Title: S100A8 (Protein S100) in Oryctolagus cuniculus

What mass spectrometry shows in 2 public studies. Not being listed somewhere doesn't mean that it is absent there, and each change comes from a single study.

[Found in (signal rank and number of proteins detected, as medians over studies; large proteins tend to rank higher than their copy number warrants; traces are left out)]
seminal plasma  no. 300 of 460 (1 study)

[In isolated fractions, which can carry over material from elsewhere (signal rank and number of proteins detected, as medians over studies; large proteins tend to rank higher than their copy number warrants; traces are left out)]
sperm, membranes  no. 160 of 680 (1 study)

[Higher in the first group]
liver of New Zealand white rabbits | RHDV infection (32 h) vs uninfected | 7-fold (n=3)